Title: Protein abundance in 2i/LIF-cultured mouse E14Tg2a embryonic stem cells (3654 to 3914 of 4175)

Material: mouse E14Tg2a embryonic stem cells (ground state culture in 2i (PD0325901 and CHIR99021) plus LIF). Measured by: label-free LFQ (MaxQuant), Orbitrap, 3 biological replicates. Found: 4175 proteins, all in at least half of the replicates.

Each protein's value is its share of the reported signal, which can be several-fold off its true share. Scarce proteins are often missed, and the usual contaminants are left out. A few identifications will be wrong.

* Tamm41 Phosphatidate cytidylyltransferase, mitochondrial; 7.7 ppm
* Mcm10 Protein MCM10 homolog; 7.7 ppm
* Gm10130; 7.7 ppm
* Ppp1r1a Protein phosphatase 1 regulatory subunit 1A; 7.7 ppm
* Kank3 KN motif and ankyrin repeat domain-containing protein 3; 7.7 ppm
* Rexo2 Oligoribonuclease, mitochondrial; 7.7 ppm
* Nfxl1 Nuclear transcription factor, X-box binding-like 1; 7.7 ppm
* Pttg1ip Pituitary tumor-transforming gene 1 protein-interacting protein; 7.7 ppm
* Cog5 Conserved oligomeric Golgi complex subunit 5; 7.6 ppm
* Arhgap12 Rho GTPase-activating protein 12; 7.6 ppm
* Fn1 Fibronectin; 7.6 ppm
* Mettl3 N(6)-adenosine-methyltransferase catalytic subunit METTL3; 7.6 ppm
* Cog8 Conserved oligomeric Golgi complex subunit 8; 7.6 ppm
* Fig4 Polyphosphoinositide phosphatase; 7.6 ppm
* Ptcd2 Pentatricopeptide repeat-containing protein 2, mitochondrial; 7.6 ppm
* Pop4 Ribonuclease P protein subunit p29; 7.6 ppm
* Lias Lipoyl synthase, mitochondrial; 7.6 ppm
* Hikeshi Protein Hikeshi; 7.6 ppm
* Pdlim7 PDZ and LIM domain protein 7; 7.5 ppm
* Timm10b Mitochondrial import inner membrane translocase subunit Tim10 B; 7.5 ppm
* Synj2bp Synaptojanin-2-binding protein; 7.5 ppm
* Tcf20 Transcription factor 20; 7.5 ppm
* Ccdc97 Coiled-coil domain-containing protein 97; 7.5 ppm
* Pla2g15 Lysosomal phospholipase A and acyltransferase; 7.5 ppm
* Cog3 Conserved oligomeric Golgi complex subunit 3; 7.5 ppm
* Znhit3 Zinc finger HIT domain-containing protein 3; 7.5 ppm
* Comtd1 Catechol O-methyltransferase domain-containing protein 1; 7.5 ppm
* Galnt1 Polypeptide N-acetylgalactosaminyltransferase 1; 7.5 ppm
* Git2 ARF GTPase-activating protein GIT2; 7.5 ppm
* Cfap36 Cilia- and flagella-associated protein 36; 7.5 ppm
* Fbxw9 F-box/WD repeat-containing protein 9; 7.4 ppm
* Capn5 Calpain-5; 7.4 ppm
* Tango6 Transport and Golgi organization protein 6 homolog; 7.4 ppm
* Aebp2 Zinc finger protein AEBP2; 7.4 ppm
* Ergic2 Endoplasmic reticulum-Golgi intermediate compartment protein 2; 7.4 ppm
* Derl1 Derlin-1; 7.4 ppm
* Cnot7 CCR4-NOT transcription complex subunit 7; 7.4 ppm
* Rasa1 Ras GTPase-activating protein 1; 7.4 ppm
* Chrac1 Chromatin accessibility complex protein 1; 7.3 ppm
* Nbn Nibrin; 7.3 ppm
* Trmt5 tRNA (guanine(37)-N(1))-methyltransferase; 7.3 ppm
* H6pd GDH/6PGL endoplasmic bifunctional protein; 7.3 ppm
* Zmat2 Zinc finger matrin-type protein 2; 7.3 ppm
* Tjap1 Tight junction-associated protein 1; 7.3 ppm
* Asf1b Histone chaperone ASF1B; 7.3 ppm
* 5730507C01Rik RIKEN cDNA 5730507C01 gene; 7.3 ppm
* Ndufb11 NADH dehydrogenase [ubiquinone] 1 beta subcomplex subunit 11, mitochondrial; 7.2 ppm
* Erf ETS domain-containing transcription factor ERF; 7.2 ppm
* Fastkd2 FAST kinase domain-containing protein 2, mitochondrial; 7.2 ppm
* Kyat3 Kynurenine--oxoglutarate transaminase 3; 7.2 ppm
* Gusb Beta-glucuronidase; 7.2 ppm
* Tusc3 Dolichyl-diphosphooligosaccharide--protein glycosyltransferase subunit TUSC3; 7.2 ppm
* Mcrip1 Mapk-regulated corepressor-interacting protein 1; 7.2 ppm
* Snip1 Smad nuclear-interacting protein 1; 7.1 ppm
* Slc15a1 Solute carrier family 15 member 1; 7.1 ppm
* Steep1 STING ER exit protein; 7.1 ppm
* Washc1 WASH complex subunit 1; 7.1 ppm
* Scyl2 SCY1-like protein 2; 7.1 ppm
* Tmem254 Transmembrane protein 254; 7.1 ppm
* Vps51 Vacuolar protein sorting-associated protein 51 homolog; 7.1 ppm
* Trip4 Activating signal cointegrator 1; 7.1 ppm
* Ormdl2 ORM1-like protein 2; 7.1 ppm
* Gpatch8 G patch domain-containing protein 8; 7 ppm
* Nedd8 Ubiquitin-like protein NEDD8; 7 ppm
* Topbp1 DNA topoisomerase 2-binding protein 1; 7 ppm
* Shoc2 Leucine-rich repeat protein SHOC-2; 7 ppm
* Trappc4 Trafficking protein particle complex subunit 4; 7 ppm
* Yju2 Splicing factor YJU2; 7 ppm
* Brca2 Breast cancer type 2 susceptibility protein homolog; 7 ppm
* Magt1 Dolichyl-diphosphooligosaccharide--protein glycosyltransferase subunit MAGT1; 7 ppm
* Wipf2 WAS/WASL-interacting protein family member 2; 6.9 ppm
* Ncapg2 Condensin-2 complex subunit G2; 6.9 ppm
* Nek3 Serine/threonine-protein kinase Nek3; 6.9 ppm
* Zbtb11 Zinc finger and BTB domain-containing protein 11; 6.9 ppm
* Rab23 Ras-related protein Rab-23; 6.9 ppm
* Strn4 Striatin-4; 6.9 ppm
* Urm1 Ubiquitin-related modifier 1; 6.8 ppm
* Trmt1l tRNA (guanine(27)-N(2))-dimethyltransferase; 6.8 ppm
* Taf8 Transcription initiation factor TFIID subunit 8; 6.8 ppm
* Commd4 COMM domain-containing protein 4; 6.8 ppm
* Tcl1a T-cell leukemia/lymphoma protein 1A; 6.8 ppm
* Rlim E3 ubiquitin-protein ligase RLIM; 6.8 ppm
* Xpo6 Exportin-6; 6.8 ppm
* Nfrkb Nuclear factor related to kappa-B-binding protein; 6.8 ppm
* Mtcl1 Microtubule cross-linking factor 1; 6.8 ppm
* Dmtn Dematin; 6.7 ppm
* Med6 Mediator of RNA polymerase II transcription subunit 6; 6.7 ppm
* Rbm6 RNA binding motif protein 6; 6.7 ppm
* Cisd3 CDGSH iron-sulfur domain-containing protein 3, mitochondrial; 6.7 ppm
* Bicral BRD4-interacting chromatin-remodeling complex-associated protein-like; 6.7 ppm
* Msh3 DNA mismatch repair protein Msh3; 6.7 ppm
* Scaf1 Splicing factor, arginine/serine-rich 19; 6.7 ppm
* Cep85 Centrosomal protein of 85 kDa; 6.7 ppm
* Prr12 Proline-rich protein 12; 6.6 ppm
* Ctdspl2 CTD small phosphatase-like protein 2; 6.6 ppm
* Brpf3 Bromodomain and PHD finger-containing protein 3; 6.6 ppm
* Ahdc1 Transcription factor Gibbin; 6.6 ppm
* Elovl5 Very long chain fatty acid elongase 5; 6.6 ppm
* Kmt2b Histone-lysine N-methyltransferase 2B; 6.6 ppm
* Rad1 Cell cycle checkpoint protein RAD1; 6.6 ppm
* Ccdc93 Coiled-coil domain-containing protein 93; 6.6 ppm
* Nde1 Nuclear distribution protein nudE homolog 1; 6.5 ppm
* Mccc2 Methylcrotonoyl-CoA carboxylase beta chain, mitochondrial; 6.5 ppm
* Rnf20 E3 ubiquitin-protein ligase BRE1A; 6.5 ppm
* Zfp1005 Zinc finger protein 1005; 6.5 ppm
* Chmp2b Charged multivesicular body protein 2b; 6.4 ppm
* Ankrd10 Ankyrin repeat domain-containing protein 10; 6.4 ppm
* Vps50 Syndetin; 6.4 ppm
* Anxa2 Annexin A2; 6.4 ppm
* Htra2 Serine protease HTRA2, mitochondrial; 6.4 ppm
* Abcb10 ATP-binding cassette sub-family B member 10, mitochondrial; 6.4 ppm
* Snupn Snurportin-1; 6.4 ppm
* Prcp Lysosomal Pro-X carboxypeptidase; 6.4 ppm
* Cert1 Ceramide transfer protein; 6.3 ppm
* Sp3 Transcription factor Sp3; 6.3 ppm
* L2hgdh L-2-hydroxyglutarate dehydrogenase, mitochondrial; 6.3 ppm
* Blm RecQ-like DNA helicase BLM; 6.3 ppm
* Shroom2 Protein Shroom2; 6.3 ppm
* Reep4 Receptor expression-enhancing protein 4; 6.3 ppm
* Myo6 Unconventional myosin-VI; 6.3 ppm
* Usf1 Upstream stimulatory factor 1; 6.2 ppm
* Gba1 Lysosomal acid glucosylceramidase; 6.2 ppm
* Ints12 Integrator complex subunit 12; 6.2 ppm
* Bag5 BAG family molecular chaperone regulator 5; 6.2 ppm
* Emc3 ER membrane protein complex subunit 3; 6.2 ppm
* Dhdh Trans-1,2-dihydrobenzene-1,2-diol dehydrogenase; 6.2 ppm
* Ntan1 Protein N-terminal asparagine amidohydrolase; 6.2 ppm
* Ephx2 Bifunctional epoxide hydrolase 2; 6.2 ppm
* Slc39a4 Zinc transporter ZIP4; 6.2 ppm
* Acadsb Short/branched chain specific acyl-CoA dehydrogenase, mitochondrial; 6.1 ppm
* Snrnp27 U4/U6.U5 small nuclear ribonucleoprotein 27 kDa protein; 6.1 ppm
* Plekha5 Pleckstrin homology domain containing, family A member 5; 6.1 ppm
* Pnkd Probable thioesterase PNKD; 6.1 ppm
* Lypla2 Acyl-protein thioesterase 2; 6.1 ppm
* AU022252 Uncharacterized protein C1orf50 homolog; 6.1 ppm
* A430005L14Rik UPF0688 protein C1orf174 homolog; 6.1 ppm
* Obsl1 Obscurin-like protein 1; 6.1 ppm
* Parvb Beta-parvin; 6.1 ppm
* Synj1 Synaptojanin-1; 6 ppm
* Gng12 Guanine nucleotide-binding protein G(I)/G(S)/G(O) subunit gamma-12; 6 ppm
* Mapk7 Mitogen-activated protein kinase 7; 6 ppm
* Gle1 mRNA export factor GLE1; 6 ppm
* Jade3 Protein Jade-3; 6 ppm
* Rcn3 Reticulocalbin-3; 6 ppm
* Flot2 Flotillin-2; 6 ppm
* Golga5 Golgin subfamily A member 5; 6 ppm
* Hm13 Signal peptide peptidase; 6 ppm
* Gm10323; 6 ppm
* Scrn2 Secernin-2; 6 ppm
* Usp38 Ubiquitin carboxyl-terminal hydrolase 38; 6 ppm
* Rad54l2 Helicase ARIP4; 5.9 ppm
* Hmg20a High mobility group protein 20A; 5.9 ppm
* Ptbp2 Polypyrimidine tract-binding protein 2; 5.9 ppm
* Tgif2/Tgif1 Homeobox protein TGIF2; 5.9 ppm
* Med15 Mediator of RNA polymerase II transcription subunit 15; 5.9 ppm
* Rufy3 Protein RUFY3; 5.9 ppm
* Gtpbp6 Putative GTP-binding protein 6; 5.9 ppm
* Dcxr L-xylulose reductase; 5.9 ppm
* Tacc1 Transforming acidic coiled-coil-containing protein 1; 5.9 ppm
* Edem3 ER degradation-enhancing alpha-mannosidase-like protein 3; 5.8 ppm
* Znf281 Zinc finger protein 281; 5.8 ppm
* Vcpip1 Deubiquitinating protein VCPIP1; 5.8 ppm
* Med9 Mediator of RNA polymerase II transcription subunit 9; 5.8 ppm
* Elp6 Elongator complex protein 6; 5.8 ppm
* Pvr Poliovirus receptor; 5.8 ppm
* Specc1l Cytospin-A; 5.8 ppm
* Cmc2 COX assembly mitochondrial protein 2 homolog; 5.8 ppm
* Csk Tyrosine-protein kinase CSK; 5.7 ppm
* Cdca7 Cell division cycle-associated protein 7; 5.7 ppm
* Myo18a Unconventional myosin-XVIIIa; 5.7 ppm
* Mrrf Ribosome-recycling factor, mitochondrial; 5.7 ppm
* Flcn Folliculin; 5.7 ppm
* Ticrr Treslin; 5.7 ppm
* Patz1 POZ (BTB) and AT hook-containing zinc finger 1; 5.7 ppm
* N4bp2 NEDD4-binding protein 2-like 2; 5.7 ppm
* Cenpc Centromere protein C; 5.7 ppm
* Med23 Mediator of RNA polymerase II transcription subunit 23; 5.7 ppm
* Phf14 PHD finger protein 14; 5.6 ppm
* Smim26 Gene model 561, (NCBI); 5.6 ppm
* Pkp4 Plakophilin-4; 5.6 ppm
* Gpalpp1 GPALPP motifs-containing protein 1; 5.6 ppm
* Katna1 Katanin p60 ATPase-containing subunit A1; 5.6 ppm
* Nagk N-acetyl-D-glucosamine kinase; 5.6 ppm
* Lama5 Laminin subunit alpha-5; 5.6 ppm
* Arnt Aryl hydrocarbon receptor nuclear translocator; 5.6 ppm
* Mrps18a Large ribosomal subunit protein mL66; 5.6 ppm
* Bud23 18S rRNA (guanine-N(7))-methyltransferase; 5.6 ppm
* Podxl Podocalyxin; 5.6 ppm
* Carmil1 F-actin-uncapping protein LRRC16A; 5.6 ppm
* Zc3h8 Zinc finger CCCH domain-containing protein 8; 5.6 ppm
* Dsg2 Desmoglein-2; 5.6 ppm
* Bsdc1 BSD domain-containing protein 1; 5.6 ppm
* Zmynd8 Zinc finger, MYND-type containing 8; 5.5 ppm
* Gla Alpha-galactosidase A; 5.5 ppm
* Upf3b UPF3 regulator of nonsense transcripts homolog B (yeast); 5.5 ppm
* Tubgcp3 Gamma-tubulin complex component 3; 5.5 ppm
* Mettl13 eEF1A lysine and N-terminal methyltransferase; 5.5 ppm
* Chd1l Chromodomain-helicase-DNA-binding protein 1-like; 5.5 ppm
* Exoc5 Exocyst complex component 5; 5.5 ppm
* Commd1 COMM domain-containing protein 1; 5.5 ppm
* Edrf1 Erythroid differentiation-related factor 1; 5.5 ppm
* Aga N(4)-(beta-N-acetylglucosaminyl)-L-asparaginase; 5.5 ppm
* Tent4b Terminal nucleotidyltransferase 4B; 5.5 ppm
* Nme4 Nucleoside diphosphate kinase, mitochondrial; 5.5 ppm
* Tfe3 Transcription factor E3; 5.5 ppm
* 4930453N24Rik Uncharacterized protein C3orf38 homolog; 5.5 ppm
* Exoc6b Exocyst complex component 6B; 5.5 ppm
* Rsl24d1 Probable ribosome biogenesis protein RLP24; 5.5 ppm
* Odc1 Ornithine decarboxylase; 5.5 ppm
* Gemin6 Gem-associated protein 6; 5.5 ppm
* Nfx1 Transcriptional repressor NF-X1; 5.4 ppm
* Nsmce4a Non-structural maintenance of chromosomes element 4; 5.4 ppm
* Daxx Death domain-associated protein 6; 5.4 ppm
* F11r Junctional adhesion molecule A; 5.4 ppm
* Clgn Calmegin; 5.4 ppm
* Hspa2 Heat shock-related 70 kDa protein 2; 5.4 ppm
* Rrp36 Ribosomal RNA processing protein 36 homolog; 5.3 ppm
* Deptor DEP domain-containing mTOR-interacting protein; 5.3 ppm
* Slc38a4 Sodium-coupled neutral amino acid transporter 4; 5.3 ppm
* Pde6d Retinal rod rhodopsin-sensitive cGMP 3',5'-cyclic phosphodiesterase subunit delta; 5.3 ppm
* Tfcp2l1 Transcription factor CP2-like protein 1; 5.3 ppm
* Snx4 Sorting nexin-4; 5.3 ppm
* Galk2 N-acetylgalactosamine kinase; 5.3 ppm
* Inppl1 Phosphatidylinositol 3,4,5-trisphosphate 5-phosphatase 2; 5.3 ppm
* Fbxl18 F-box and leucine-rich repeat protein 18; 5.3 ppm
* Dglucy D-glutamate cyclase, mitochondrial; 5.2 ppm
* Mospd2 Motile sperm domain-containing protein 2; 5.2 ppm
* Kif18b Kinesin-like protein KIF18B; 5.2 ppm
* Zfyve1 Zinc finger FYVE domain-containing protein 1; 5.2 ppm
* Ascc1 Activating signal cointegrator 1 complex subunit 1; 5.2 ppm
* Lamb1 Laminin subunit beta-1; 5.2 ppm
* Fn3krp Ketosamine-3-kinase; 5.2 ppm
* Mettl27 Methyltransferase like 27; 5.2 ppm
* Selenos Selenoprotein S; 5.2 ppm
* Ivd Isovaleryl-CoA dehydrogenase, mitochondrial; 5.1 ppm
* Tmem120a Transmembrane protein 120A; 5.1 ppm
* 2410002F23Rik RIKEN cDNA 2410002F23 gene; 5.1 ppm
* Rmnd5a E3 ubiquitin-protein ligase RMND5A; 5.1 ppm
* Plekhg5 Pleckstrin homology domain-containing family G member 5; 5.1 ppm
* Tpd52l1 Tumor protein D53; 5.1 ppm
* Nr2c2ap Nuclear receptor 2C2-associated protein; 5.1 ppm
* Ncor2 Nuclear receptor corepressor 2; 5 ppm
* Hus1 Checkpoint protein HUS1; 5 ppm
* Slc27a4 Long-chain fatty acid transport protein 4; 5 ppm
* Katnb1 Katanin p80 WD40 repeat-containing subunit B1; 5 ppm
* BC005624 Splicing factor C9orf78 homolog; 5 ppm
* Jakmip1 Janus kinase and microtubule-interacting protein 1; 5 ppm
* Arfgef1 Brefeldin A-inhibited guanine nucleotide-exchange protein 1; 5 ppm
* Tfb1m Dimethyladenosine transferase 1, mitochondrial; 5 ppm
* Bcar1 Breast cancer anti-estrogen resistance protein 1; 5 ppm
* Cog6 Conserved oligomeric Golgi complex subunit 6; 4.9 ppm
* Med10 Mediator of RNA polymerase II transcription subunit 10; 4.9 ppm
* Mmtag2 Multiple myeloma tumor-associated protein 2 homolog; 4.9 ppm
* Eef1akmt4-Ece2 EEF1AKMT4-ECE2 readthrough transcript protein; 4.9 ppm
* Rnf220 E3 ubiquitin-protein ligase Rnf220; 4.8 ppm
* Cdkn2a Tumor suppressor ARF; 4.8 ppm
* Peg10 Retrotransposon-derived protein PEG10; 4.8 ppm
* Grcc10 Protein C10; 4.8 ppm
* Otud6a OTU domain-containing protein 6A; 4.8 ppm
* Bud13 BUD13 homolog; 4.8 ppm
* Rcor1 REST corepressor 1; 4.8 ppm